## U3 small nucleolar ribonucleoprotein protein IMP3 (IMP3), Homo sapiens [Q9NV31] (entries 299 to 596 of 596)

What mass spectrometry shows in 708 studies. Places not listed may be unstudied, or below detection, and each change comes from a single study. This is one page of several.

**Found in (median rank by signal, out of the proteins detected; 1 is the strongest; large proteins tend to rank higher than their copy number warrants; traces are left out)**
• breast tumor: rank 2800 of 4600 (3 studies, 2200 to 3600)
• astrocytes: rank 3100 of 5600 (1 study)
• N/TERT keratinocytes: rank 2900 of 4700 (1 study)
• U1 cells (Homo sapiens with Human immunodeficiency virus 1): rank 3400 of 6400 (1 study)
• renal proximal tubular epithelial cells: rank 3700 of 7500 (1 study)
• glioma stem cells: rank 3900 of 8500 (2 studies, 3000 to 4800)
• Merkel cell carcinoma xenograft tumor (Homo sapiens with Mus musculus): rank 4400 of 11000 (1 study)
• HPAC cells: rank 3300 of 6100 (1 study)
• renal proximal tubular epithelial cells (Homo sapiens with BK polyomavirus): rank 3700 of 7500 (1 study)
• SKM-1 cells: rank 3300 of 6000 (1 study)
• PNT1A cells: rank 3100 of 5300 (1 study)
• A549 cells (Homo sapiens with Influenza B virus): rank 3100 of 5300 (1 study)
• liver: rank 3100 of 5200 (2 studies)
• MEL202 R625G-DEG cells: rank 3800 of 7900 (1 study)
• UT-7 cells: rank 3300 of 5900 (1 study)
• NT2-D1 cells: rank 3000 of 4800 (1 study)
• glioblastoma cells: rank 3700 of 7200 (3 studies, 3600 to 6900)
• ML-2 cells: rank 3300 of 5800 (1 study)
• MM6 cells: rank 3300 of 5900 (1 study)
• cardiac organoids: rank 3100 of 5100 (2 studies, 2300 to 3900)
• BJ-5ta cells: rank 3500 of 6400 (1 study)
• COR-L24 cells: rank 4000 of 8500 (1 study)
• NALM-6 cells: rank 3900 of 8100 (1 study)
• OCI-AML3 cells: rank 3100 of 5100 (2 studies, 2700 to 3500)
• induced neurons: rank 4100 of 8700 (2 studies, 2200 to 5900)
• dermal fibroblasts: rank 3300 of 5900 (5 studies, 2200 to 3900)
• Calu-3 cells (Homo sapiens with Severe acute respiratory syndrome coronavirus 2): rank 3800 of 7400 (3 studies, 1600 to 3900)
• MUTZ-3 cells: rank 2800 of 4200 (1 study)
• KURAMOCHI cells: rank 3100 of 5100 (1 study)
• PL-21 cells: rank 3300 of 5700 (1 study)
• TT cells: rank 4000 of 8100 (1 study)
• peripheral blood mononuclear cells: rank 3400 of 5900 (3 studies, 2000 to 3500)
• SK-OV-3 cells: rank 3100 of 4900 (2 studies, 2800 to 3400)
• trophoblast stem cells: rank 3200 of 5200 (2 studies, 2400 to 4000)
• NCI-H1568 cells: rank 3800 of 7200 (1 study)
• SNU-C5 cells (Homo sapiens with Escherichia coli): rank 4300 of 9100 (1 study)
• kidney tubular epithelial cells: rank 4300 of 9200 (1 study)
• gingival fibroblasts (Homo sapiens with Human alphaherpesvirus 1): rank 3200 of 5200 (1 study)
• HCCLM3 cells: rank 3400 of 5800 (1 study)
• BT40 cells: rank 3100 of 4600 (1 study)
• OVCAR-8 cells: rank 3700 of 6600 (1 study)
• EOL-1 cells: rank 3500 of 5900 (1 study)
• exocrine pancreas: rank 3700 of 6700 (1 study)
• HFFF-TERT fibroblasts (Homo sapiens with human cytomegalovirus): rank 3400 of 5800 (1 study)
• HFFF-TERT fibroblasts (Homo sapiens with Human betaherpesvirus 5): rank 3800 of 7000 (2 studies, 3000 to 4600)
• memory T cells: rank 3400 of 5500 (1 study)
• SK-MEL-239 cells: rank 3100 of 4700 (1 study)
• NCI-H292 cells: rank 3500 of 6000 (1 study)
• LGG275 astrocytoma cells: rank 3300 of 5300 (1 study)
• pancreas: rank 3600 of 6200 (1 study)
• cerebral organoids: rank 3800 of 6800 (5 studies, 3000 to 4800)
• foreskin fibroblasts: rank 3200 of 4800 (1 study)
• cardiac endothelial cells: rank 4200 of 8400 (1 study)
• SNU-C5 cells: rank 4100 of 8000 (1 study)
• lymphoma cell lines: rank 4400 of 9100 (1 study)
• tonsil: rank 3200 of 5000 (1 study)
• colorectal cancer organoids: rank 3600 of 6300 (2 studies, 3600 to 3700)
• hepatocytes: rank 3300 of 5200 (1 study)
• THP-1 cells (Homo sapiens with Semliki Forest virus): rank 3200 of 4900 (1 study)
• HBEC3-KT cells: rank 3100 of 4600 (1 study)
• bone marrow plasma cells: rank 3200 of 4900 (2 studies, 2400 to 4000)
• liver endothelial cells: rank 4200 of 8400 (1 study)
• GAMG cells: rank 3900 of 7000 (2 studies, 3300 to 4400)
• blood outgrowth endothelial cells: rank 4200 of 8300 (1 study)
• Capan-2 cells: rank 3200 of 4900 (1 study)
• telencephalic organoids: rank 3600 of 5900 (1 study)
• melanoma: rank 4000 of 7300 (1 study)
• iPSC-derived myoblasts: rank 3500 of 5700 (1 study)
• giant cell tumor of bone cells: rank 3900 of 7000 (1 study)
• RS4;11 cells: rank 3600 of 5800 (1 study)
• ovarian clear cell carcinoma cells: rank 3700 of 6100 (1 study)
• liver sinusoidal endothelial cells: rank 3900 of 6800 (1 study)
• 1BR3-hTERT cells: rank 4000 of 7400 (1 study)
• HFFF2 cells (Homo sapiens with Human betaherpesvirus 5): rank 3900 of 6800 (1 study)
• A-498 cells: rank 4000 of 7400 (1 study)
• SKOV3-IP1 cells: rank 3700 of 6300 (1 study)
• dermal lymphatic endothelial cells: rank 3200 of 4600 (1 study)
• fibroblasts (Homo sapiens with human cytomegalovirus): rank 3800 of 6600 (1 study)
• Mono-Mac-6 cells: rank 3700 of 6000 (1 study)
• SET-2 cells: rank 3700 of 5900 (1 study)
• Caco-2 cells: rank 4100 of 7400 (1 study)
• K029A cells: rank 3900 of 6600 (1 study)
• osteosarcoma cells: rank 4000 of 7100 (1 study)
• pericytes: rank 3800 of 6500 (1 study)
• articular chondrocytes: rank 4100 of 7200 (1 study)
• RPE1 cells: rank 3500 of 5100 (2 studies, 3200 to 3800)
• mesenchymal stem cells: rank 4000 of 6900 (2 studies, 3700 to 4400)
• ARPE-19 cells: rank 4000 of 6600 (2 studies, 3400 to 4600)
• THP-1 macrophages: rank 3600 of 5500 (1 study)
• endothelial colony forming cells: rank 4500 of 8300 (1 study)
• metastatic pancreatic ductal adenocarcinoma tumor: rank 4100 of 7000 (1 study)
• A549 cells (Homo sapiens with Simian adenovirus Y25 with Severe acute respiratory syndrome coronavirus 2): rank 3900 of 6400 (1 study)
• pericytes (Homo sapiens with Human immunodeficiency virus 1 with Severe acute respiratory syndrome coronavirus 2): rank 4000 of 6500 (1 study)
• pericytes (Homo sapiens with Severe acute respiratory syndrome coronavirus 2): rank 4000 of 6500 (1 study)
• luminal progenitor cells: rank 3800 of 5800 (1 study)
• bone marrow mesenchymal stem cells: rank 4200 of 7100 (1 study)
• cultured breast cell line: rank 4200 of 6900 (1 study)
• LS1034 cells: rank 4500 of 7900 (1 study)
• microglia: rank 4400 of 7200 (1 study)
• OCI-Ly1 cells: rank 4600 of 7900 (1 study)
• ovarian tumor: rank 4700 of 8100 (2 studies, 4000 to 5300)
• HFFF2 cells: rank 4200 of 6700 (1 study)
• Hep3B2.1-7 cells: rank 4300 of 6600 (1 study)
• pancreatic islets: rank 4400 of 6900 (1 study)
• fibroblasts (Homo sapiens with Murine respirovirus): rank 4500 of 7300 (1 study)
• KBM-7 cells: rank 4600 of 7500 (1 study)
• CD34+ hematopoietic stem/progenitor cells: rank 4400 of 7000 (1 study)
• hepatic stellate cells: rank 4300 of 6400 (1 study)
• cultured adipocytes: rank 4200 of 6000 (1 study)
• iPSC-derived dopaminergic neurons: rank 5100 of 8800 (1 study)
• A549-hACE2 cells: rank 4400 of 6700 (1 study)
• A549-hACE2 cells (Homo sapiens with Severe acute respiratory syndrome coronavirus 2): rank 4500 of 6700 (1 study)
• SNU-423 cells: rank 4500 of 6600 (1 study)
• breast: rank 4700 of 7300 (1 study)
• MCF7 and T47D cells: rank 4800 of 7400 (1 study)
• osteoblasts: rank 4700 of 7100 (1 study)
• BT-549 cells: rank 4800 of 7500 (1 study)
• iPSC-derived neural cells: rank 5100 of 8300 (1 study)
• HaCaT cells (Homo sapiens with Human alphaherpesvirus 1): rank 4600 of 6600 (1 study)
• LM2 cells: rank 4900 of 7400 (1 study)
• BT-20 cells: rank 5200 of 8100 (1 study)
• placenta barrier model: rank 4900 of 7200 (1 study)
• embryoid bodies: rank 5000 of 7200 (1 study)
• lentoid bodies: rank 5600 of 8700 (1 study)

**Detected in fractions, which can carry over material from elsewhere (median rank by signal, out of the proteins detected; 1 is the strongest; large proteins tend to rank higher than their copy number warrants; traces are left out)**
• foreskin fibroblasts, nucleus: rank 270 of 4500 (1 study)
• U2OS cells, chromatin: rank 360 of 3600 (2 studies, 120 to 600)
• HCT116 cells, nucleus: rank 480 of 3700 (2 studies, 380 to 590)
• iPSC-derived cardiac fibroblast matrix, decellularized extracellular matrix: rank 670 of 5700 (1 study)
• SU-DHL-5 cells, chromatin: rank 520 of 3400 (1 study)
• U2OS cells, nucleus: rank 550 of 3100 (1 study)
• H1299 cells, nuclear inclusions: rank 600 of 3300 (1 study)
• HEK293F cells, nucleus: rank 760 of 5100 (1 study)
• MDA-MB-231 cells, nucleus: rank 790 of 4600 (1 study)
• HEK293 cells, Sarkosyl-soluble fraction: rank 680 of 3300 (1 study)
• BEAS-2B cells, nucleus: rank 740 of 3600 (1 study)
• RPE1 cells, chromatin: rank 870 of 4600 (1 study)
• HEK293 cells, chromatin: rank 870 of 4500 (1 study)
• KBM-7 cells, chromatin: rank 760 of 3200 (1 study)
• U2OS cells, microtubule-enriched residue: rank 720 of 2800 (1 study)
• IMR-90 cells, insoluble fraction: rank 1200 of 7300 (1 study)
• naive pluripotent stem cells, chromatin: rank 1100 of 5600 (1 study)
• HEK293T cells, microsomes: rank 1400 of 5600 (1 study)
• NGP cells, plasma membrane: rank 1500 of 5500 (1 study)
• engineered vascular tissue, ECM-enriched extract (guanidine): rank 2200 of 7800 (1 study)

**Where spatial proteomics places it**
• nucleus: U2OS cells, NCI-H1568 cells, NCI-H1975 cells, NCI-H2009 cells, NCI-H727 cells, Flp-In 293 cells, SGBS adipocytes, iNeurons

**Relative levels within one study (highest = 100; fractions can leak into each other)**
• PLB-985 cells 100, HEL92.1.7 cells 97, Kasumi-1 cells 96, SD-1 cells 94, down to MM1 cells 49
• KYSE-270 cells 100, SU.86.86 cells 70, COR-L24 cells 27, TT cells 25
• induced pluripotent stem cells 100, iPSC-derived endothelial cells 35, HUVEC 23
• HepG2 cells 100, HuH-1 cells 67, HLE cells 64, PLC/PRF/5 cells 63, down to SNU-387 cells 29
• PANC-1 cells 100, Panc 10.05 cells 70, HPAC cells 64, MIA PaCa-2 cells 38, down to SW1990 cells 7
• ES-2 cells 100, IGROV1 cells 98, A2780 cells 94, NIH:OVCAR-3 cells 80, down to KURAMOCHI cells 39
• fractions of neural stem cells: nucleus 100, whole 19, cytosol 18
• K562 cells 100, NOMO-1 cells 52, MOLM-16 cells 45
• fractions of HEK293T cells: REEP5-positive ER membrane vesicles 100, microsomes 41, whole 18
• fractions of MDA-MB-231 cells: small extracellular vesicles 100, blebbisomes 35, large extracellular vesicles 23, motile vesicles 12

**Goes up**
• NS1 G184R vs NS1 G184 virus (F103/M106 background) — human A549 cells — 2.2× (n=6)
• NS1 G184R vs NS1 G184 virus (dsRNA-binding mutant, F103/M106 background) — human A549 cells — 2.2× (n=6)
• EBV infection (2 days) vs uninfected — primary B cells isolated from human peripheral blood and cultured — 1.9× (n=3)
• EBV infection (4 days) vs uninfected — primary B cells isolated from human peripheral blood and cultured — 2× (n=3)
• EBV infection (7 days) vs uninfected — primary B cells isolated from human peripheral blood and cultured — 1.7× (n=3)
• EBV infection (14 days) vs uninfected — primary B cells isolated from human peripheral blood and cultured — 1.4× (n=3)
• primary colorectal carcinoma vs normal adjacent mucosa — colon tissue of patients with metastatic colorectal cancer — 2.5× (n=4)
• toxic epidermal necrolysis vs healthy skin — pan-cytokeratin-positive keratinocytes laser-microdissected from FFPE skin biopsies of people — 2× (n=5)
• invasive carcinoma vs FOXJ1-negative epithelium — laser-microdissected epithelial cells from human fallopian tube lesions and high-grade serous carcinoma — 2.1× (n=6)
• auranofin vs untreated control — human HCT116 colorectal carcinoma cells — 1.5× (n=3)
• MG132 vs DMSO in cysteine-free medium — human HEK293T cells — 2.6× (n=4)
• MLN4924 vs DMSO in cysteine-free medium — human HEK293T cells — 2.4× (n=4)
• HCMV infection (72 h) vs mock, in wild-type cells — human HFF-1 foreskin fibroblasts — 1.8× (n=4)
• HCMV infection (72 h) vs mock, in ZAP knockout cells — human HFF-1 foreskin fibroblasts — 1.6× (n=4)
• iPSC 201B7 vs parental dermal fibroblasts — human induced pluripotent stem cells 201B7 vs human dermal fibroblasts HDF1388 in culture — 3× (n=3)
• lesional psoriasis skin vs healthy control skin — laser-microdissected inner epidermis (excluding stratum corneum) of human skin biopsies — 1.7× (n=8)
• lymphocyte-rich hepatocellular carcinoma vs adjacent normal tissue — formalin-fixed paraffin-embedded liver tissue from patients with hepatocellular carcinoma — 2× (n=13)
• formalin-fixed paraffin-embedded vs fresh frozen preservation — WHO grade I meningioma tumour tissue from patients — quantified only in FFPE (n=8)
• signet ring carcinoma cells vs non-cancerous epithelial cells — laser-microdissected cells from formalin-fixed prostate tissue of a patient with signet ring cell carcinoma — 2.2× (n=3)
• 10 µM TBBPA vs DMSO (8 days) — in vitro differentiated human SGBS adipocytes — 2× (n=4)
• 10 µM TBBPS vs DMSO (8 days) — in vitro differentiated human SGBS adipocytes — 1.5× (n=4)
• 10 µM TCBPA vs DMSO (8 days) — in vitro differentiated human SGBS adipocytes — 1.6× (n=4)
• heterozygous USP7 knockout vs wild type, differentiated — human SH-SY5Y neuroblastoma cells — 1.7× (n=3)
• chronic vs acute stimulation at day 6 — in vitro stimulated primary human T cells — 2.5× (n=3)
• TBXT-inhibiting DARPin D4 vs control DARPin E3_5, both with non-targeting sgRNA — human UM-Chor1 chordoma cells expressing Cas9 — 1.7× (n=3)

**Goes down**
• 22Rv1 prostate cancer cells vs benign RWPE-1 cells, both in MEM — human 22Rv1 prostate cancer cells vs human RWPE-1 benign prostate epithelial cells — 1.9× (n=3)
• vemurafenib (24 h) vs untreated — human A375 melanoma cells — 1.5× (n=3)
• osteogenic induction for 14 days vs growth medium (day 0), mock control cells — human ASC/TERT1 adipose-derived mesenchymal stem cells carrying an empty vector — 1.5× (n=3)
• 24 h after induction vs uninduced, both DMSO vehicle — chromatin fraction of human BLaER1 cells — 2.4× (n=3)
• BT-549 triple-negative breast cancer cells vs non-tumorigenic MCF-10A cells — human BT-549 breast cancer cells vs human MCF-10A breast epithelial cells — 2.6× (n=9)
• SARS-CoV-2 infection (24 h) vs mock — human Calu-3 cells — 1.3× (n=3)
• hESC-macrophage engraftment vs no macrophages, day 3 — engineered cardiac microtissues from human embryonic stem cell-derived cardiomyocytes and fibroblasts — 1.6× (n=7)
• day 25 vs day 0 of differentiation — human cerebral organoids derived from stem cells — 1.4× (n=4)
• day 43 vs day 0 of differentiation — human cerebral organoids derived from stem cells — 1.8× (n=4)
• day 70 vs day 0 of differentiation — human cerebral organoids derived from stem cells — 2× (n=4)
• day 120 vs day 0 of differentiation — human cerebral organoids derived from stem cells — 2.1× (n=4)
• differentiated cells vs stem cells — differentiated epithelial cells of human colon organoids grown in vitro vs stem cells of human colon organoids grown in vitro — 1.5× (n=3)
• cortical organoids (IDMA medium) vs undifferentiated iPSCs — 10-week cortical organoids differentiated from human induced pluripotent stem cells vs human induced pluripotent stem cells (UCLiOO017-A-1 line) — 6.5× (n=3)
• 14 days of differentiation (PBS) vs undifferentiated — human neural stem cells differentiated in culture for 14 days vs human neural stem cells in culture — 2.6× (n=3)
• embryoid body differentiation vs undifferentiated stem cells — embryoid bodies differentiated from human H9 embryonic stem cells vs human H9 embryonic stem cells — 1.3× (n=3)
• embryoid body differentiation vs undifferentiated stem cells — embryoid bodies differentiated from human HS980 embryonic stem cells vs human HS980 embryonic stem cells — 1.3× (n=3)
• orthochromatic stage vs polychromatophilic stage — FACS-sorted erythroid cells from in vitro differentiation of human CD34+ hematopoietic stem and progenitor cells — 1.8× (n=4)
• doxycycline-induced EWSR1-FLI1 knockdown vs untreated — human EW-7 Ewing sarcoma cells with doxycycline-inducible EWSR1-FLI1 shRNA — 1.7× (n=3)
• gefitinib-resistant HCC827/GR vs parental HCC827 — human HCC827 lung adenocarcinoma cells — 1.7× (n=3)
• TGFB1 (10 ng/mL, 48 h) vs untreated — human HCCLM3 hepatocellular carcinoma cells — 1.5× (n=3)
• CSC-enriched spheroids in serum-free 3D culture vs adherent parental cells in serum-containing medium — human HCT116 colorectal cancer cells — 3.1× (n=3)
• chronic heat stress 39 °C for 4 days vs 37 °C, Hsp90α knockout — human HEK293T cells — 1.7× (n=3)
• chronic heat stress 39 °C for 4 days vs 37 °C, Hsp90β knockout — human HEK293T cells — 1.5× (n=3)
• day 11 vs day 7 of culture — human hematopoietic stem cells cultured ex vivo — 2.6× (n=4)
• 25 µM mitragynine (24 h) vs DMSO vehicle — human HT-29 colorectal adenocarcinoma cells — 1.6× (n=5)
• ionizing radiation-induced senescence vs proliferating cells — human hTERT RPE-1 retinal pigment epithelial cells — 2.4× (n=4)
• day 7 vs day 0 of differentiation — human imBMEP-A immortalized bone marrow erythroid progenitor cells — 3.7× (n=8)
• induced hepatocytes vs iPSCs, both control — induced hepatocytes differentiated from human iPSCs in culture vs human induced pluripotent stem cells — 2.6× (n=5)
• Ngn2-induced neurons (18 days) vs hiPSCs — human hiPSC-derived Ngn2-induced neurons vs human hiPSCs — 5.4× (n=2)
• day 2 vs day 0 of neuronal differentiation — H9 human embryonic stem cells differentiating into induced neurons by NGN2 induction — 1.6× (n=2)
• day 4 vs day 0 of neuronal differentiation — H9 human embryonic stem cells differentiating into induced neurons by NGN2 induction — 1.8× (n=2)
• day 6 vs day 0 of neuronal differentiation — H9 human embryonic stem cells differentiating into induced neurons by NGN2 induction — 2.1× (n=2)
• day 8 vs day 0 of neuronal differentiation — H9 human embryonic stem cells differentiating into induced neurons by NGN2 induction — 2.7× (n=2); this study has 2 more such comparisons
• day 7 of neuronal induction vs undifferentiated iPSCs — human iPSC-derived cells carrying doxycycline-inducible NGN2, cultured feeder-free — 2× (n=3)
• day 14 of neuronal induction vs undifferentiated iPSCs — human iPSC-derived cells carrying doxycycline-inducible NGN2, cultured feeder-free — 1.9× (n=3)
• day 60 vs day 5 of maturation, cTnC D65A mutant — human iPSC-derived cardiomyocytes — 3.6× (n=3)
• iPSC-derived endothelial cells (day 21) vs undifferentiated iPSCs — human iPSC-derived endothelial cells vs human induced pluripotent stem cells — 2.3× (n=3)
• day 17 of differentiation vs day 0 — human induced pluripotent stem cells differentiated into keratinocytes in culture — 3× (n=5)
• day 7 of neuronal differentiation vs undifferentiated iPSCs — human KOLF2.1J iPSCs differentiated into neurons in culture — 2.4× (n=5)
• day 10 of neuronal differentiation vs undifferentiated iPSCs — human KOLF2.1J iPSCs differentiated into neurons in culture — 4.4× (n=5)
• day 14 of neuronal differentiation vs undifferentiated iPSCs — human KOLF2.1J iPSCs differentiated into neurons in culture — 3.8× (n=5)
• day 21 of neuronal differentiation vs undifferentiated iPSCs — human KOLF2.1J iPSCs differentiated into neurons in culture — 3.9× (n=5)
• day 28 of neuronal differentiation vs undifferentiated iPSCs — human KOLF2.1J iPSCs differentiated into neurons in culture — 4.6× (n=5)
• day 1 vs day 0 of doxycycline-induced NGN3 differentiation — human NGN3-inducible iPSC-derived neurons (NGN3m line) differentiated in culture — 1.9× (n=3)
• HSV-1 (MOI 0.1, 5 days) vs mock infection — human iPSC-derived (KOLF2.1J) neurons differentiated for 21 days — 1.7× (n=3)
• day 13 of differentiation vs day 0 iPSCs — human Ff-I01 iPSCs differentiated into hepatocyte-like cells in 2D culture — 1.5× (n=3)
• day 17 of differentiation vs day 0 iPSCs — human Ff-I01 iPSCs differentiated into hepatocyte-like cells in 2D culture — 1.8× (n=2)
• day 21 of differentiation vs day 0 iPSCs — human Ff-I01 iPSCs differentiated into hepatocyte-like cells in 2D culture — 2.3× (n=3)
• basal-out suspension culture vs Matrigel culture, both in differentiation medium for 6 days — human jejunal enteroids derived from adult stem cells — 1.5× (n=4)
• apical-out suspension culture vs Matrigel culture, both in differentiation medium for 6 days — human jejunal enteroids derived from adult stem cells — 3.9× (n=4)
• ATP6V1E1 knockdown vs non-targeting control — lysosomes isolated by Lyso-IP from human K562 CRISPRi cells (total lysosomal extract) — 1.8× (n=3)
• 10 nM R1881 vs ethanol vehicle — human LNCaP cells grown in charcoal-stripped serum medium — 1.7× (n=3)
• day 15 of differentiation vs day 0, wild type — human LUHMES cells differentiated towards neurons in culture — 4.6× (n=3)
• cisplatin-resistant vs cisplatin-sensitive — human MDA-MB-231 triple-negative breast cancer cells — 1.8× (n=3)
• palbociclib (7 days) vs DMSO, in serum-containing medium — human MDA-MB-231 breast cancer cells — 2× (n=2)
• palbociclib (7 days) vs DMSO, serum-free medium for the last 24 h — human MDA-MB-231 breast cancer cells — 1.6× (n=3)
• MDA-MB-231 triple-negative breast cancer cells vs non-tumorigenic MCF-10A cells — human MDA-MB-231 breast cancer cells vs human MCF-10A breast epithelial cells — 5× (n=9)
• wheldone (1 µM, 24 h) vs DMSO — human OV231 ovarian cancer cells — 1.5× (n=3)
• RMC-7977 (168 h) vs DMSO — human PANC-1 pancreatic cancer cells — 1.6× (n=3)
• 5 uM brequinar (24 h) vs DMSO — human PaTu-8902 pancreatic cancer cells — 1.5× (n=3)
• 500 nM brequinar (7 days) vs DMSO — human PaTu-8902 pancreatic cancer cells — 2× (n=3)
• 5 uM brequinar (7 days) vs DMSO — human PaTu-8902 pancreatic cancer cells — 3.8× (n=3)
• 5 uM brequinar (24 h) vs DMSO — human PaTu-8988T pancreatic cancer cells — 1.7× (n=3)
• day 3 vs day 0 of neuronal induction, 2D culture — human ReNcell neural stem cells differentiated into neurons — 1.8× (n=2)
• day 8 vs day 0 of neuronal induction, 2D culture — human ReNcell neural stem cells differentiated into neurons — 2.7× (n=2)
• day 18 vs day 0 of neuronal induction, 2D culture — human ReNcell neural stem cells differentiated into neurons — 2.3× (n=2)
• day 3 vs day 0 of neuronal induction, 3D culture — human ReNcell neural stem cells differentiated into neurons — 1.6× (n=2)
• day 8 vs day 0 of neuronal induction, 3D culture — human ReNcell neural stem cells differentiated into neurons — 1.5× (n=2)
• palbociclib alone (enlarged) vs palbociclib plus Torin1 for 6 days — human RPE1 cells arrested in G1 with palbociclib — 1.3× (n=3)
• differentiated vs undifferentiated, wild type — human SH-SY5Y neuroblastoma cells — 2× (n=3)
• 8 days vs 0 min of differentiation — human pluripotent stem cells differentiating into cerebral organoids — 1.3× (n=4)
• oxaliplatin vs untreated, both with OGT knockdown — human SW620 colorectal cancer cells — quantified only in siOGT (n=3)
• PMA-differentiated M0 macrophages vs undifferentiated THP-1 monocytes — PMA-differentiated human THP-1 macrophages vs human THP-1 cells — 2.2× (n=3)
• DON vs untreated — human U1 promonocytic cells latently infected with HIV-1 — 1.5× (n=3)
• DON plus prostratin vs untreated — human U1 promonocytic cells latently infected with HIV-1 — 1.4× (n=3)
• DON vs untreated — human U937 promonocytic cells — 1.4× (n=3)
• DON plus prostratin vs untreated — human U937 promonocytic cells — 1.5× (n=3)
• aging vs control — human WI-38 fibroblast cells — 1.8×

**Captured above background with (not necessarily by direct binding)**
• GFP-ELOF1 pull-down vs GFP alone, untreated — GFP pull-downs from chromatin-enriched fractions of human cells — quantified only in ELOF1 (n=4)
• GFP-ELOF1 pull-down vs GFP alone, after UV — GFP pull-downs from chromatin-enriched fractions of human cells — quantified only in ELOF1 UV (n=4)
• mutant GFP-ELOF1 pull-down vs GFP alone, untreated — GFP pull-downs from chromatin-enriched fractions of human cells — quantified only in ELOF1 mutant (n=4)
• mutant GFP-ELOF1 pull-down vs GFP alone, after UV — GFP pull-downs from chromatin-enriched fractions of human cells — quantified only in ELOF1 mutant UV (n=4)
• biotin labeling vs no biotin, both after bafilomycin A1 pretreatment — streptavidin pull-downs from human cells expressing miniTurbo-OPTN-GFP — 4.5× (n=4)
• ADAR1 p110 wild-type bait vs GFP control bait, no interferon — tagged-bait pull-downs from human Flp-In T-REx 293 cells — quantified only in p110 WT untreated (n=3)
• ADAR1 p110 wild-type bait vs GFP control bait, interferon treated — tagged-bait pull-downs from human Flp-In T-REx 293 cells — quantified only in p110 WT IFN (n=3)
• UTP4-GFP pull-down vs control — anti-GFP pull-downs from human HCT116 cells — 9.1× (n=3)
• RPS3A-GFP pull-down vs untagged control — anti-GFP pull-downs from human HCT116 cells — 7× (n=3)
• PES1-GFP pull-down vs untagged control — anti-GFP pull-downs from human HCT116 cells — 4.9× (n=5)
• GTPBP4-GFP pull-down vs untagged control — GFP-trap pull-downs from human HCT116 cells — 2.5× (n=3)
• G4PID pull-down vs miniTurbo alone — streptavidin pull-downs from human HEK293T cells expressing miniTurbo — quantified only in G4PID (n=3)
• CEP70 CC1-2 fragment pull-down vs RAF1 control pull-down — anti-FLAG pull-downs from human HEK293T cells transfected with N-terminal Strep-Flag-tagged constructs — quantified only in CEP70 CC1-2 (n=6)
• His-VHHp62 pull-down vs beads without VHHp62 — anti-His magnetic bead pull-downs from lysates of human Huh7 cells — 5.6× (n=3)
• biotinylated TNF pulldown vs unlabeled TNF control — TNF receptor complexes pulled down with TNF from human melanoma cells — 3.7× (n=3)
• TurboID-TRIM52 pull-down vs TurboID-EGFP pull-down, both with epoxomicin — streptavidin pull-downs of biotinylated proteins from human RKO cells expressing TurboID-TRIM52 vs streptavidin pull-downs of biotinylated proteins from human RKO cells expressing TurboID-EGFP — 3.8× (n=3)

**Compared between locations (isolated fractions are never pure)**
• nucleus vs cytosol, resting cells — Homo sapiens CD4+ T cells — 5× higher (n=3)
• isolated cerebral vessels vs bulk cortical tissue — cortical brain tissue of healthy adult humans — quantified only in Isolated vessels (n=4)
• nucleus vs cytoplasm in mock-infected cells — Homo sapiens cultured cells — quantified only in mock nucleus (n=4)
• cultured fibroblasts vs cultured keratinocytes — Homo sapiens — 3.1× lower (n=5)
• FOXJ1-positive vs FOXJ1-negative epithelium — laser-microdissected epithelial cells from human fallopian tube lesions and high-grade serous carcinoma — 2× lower (n=25)
• foreskin fibroblasts vs H9 embryonic stem cells — Homo sapiens — 1.3× lower (n=3)
• foreskin fibroblasts vs HS980 embryonic stem cells — Homo sapiens — 1.5× lower (n=3)
• nuclear vs cytoplasmic fraction, mock-infected — Homo sapiens foreskin fibroblasts — quantified only in Nucleus mock (n=3)
• HCT116 vs HCT15 cells, both with BSA vehicle — Homo sapiens — 1.8× higher (n=6)
• nuclear fraction vs cytoplasmic fraction — Homo sapiens HEK293F cells — quantified only in nucleus input (n=4)
• HepG2 cells vs PH5CH hepatocytes — Homo sapiens — 2.8× higher (n=3)
• HLE cells vs PH5CH hepatocytes — Homo sapiens — 1.8× higher (n=3)
• HUVECs vs iPSCs — Homo sapiens — 3× lower (n=3)
• neurites vs somata, wild-type ZNF804A — Homo sapiens iPSC-derived cortical neurons — 3.6× lower (n=5)
• KURAMOCHI vs OVSAHO cells — Homo sapiens — 1.8× lower (n=6)
• KURAMOCHI vs NIHOVCAR3 cells — Homo sapiens — 2× lower (n=6)
• KURAMOCHI vs CAOV3 cells — Homo sapiens — 1.8× lower (n=6)
• CD44-negative GLAST-negative oligodendrocyte-like cells vs CD44-positive GLAST-positive astrocyte-like cells — sorted cells of the IDH1-mutant astrocytoma-derived line LGG275 after growth factor withdrawal — 1.7× higher (n=3)
• MoVes vs small EVs — extracellular vesicles from human MDA-MB-231 breast cancer cells — 8.1× lower (n=3)
• nucleus vs whole cell input — human neural stem cells — 4.8× higher (n=4)
• nucleus vs cytosol — human neural stem cells — 5.6× higher (n=4)
• hSYN1::dTomato+ neurons vs SOX2::EGFP+ progenitors at day 40 — Homo sapiens — 1.5× lower (n=3)
• SCC-25 cells vs HSC-6 cells — Homo sapiens — 1.8× lower (n=3)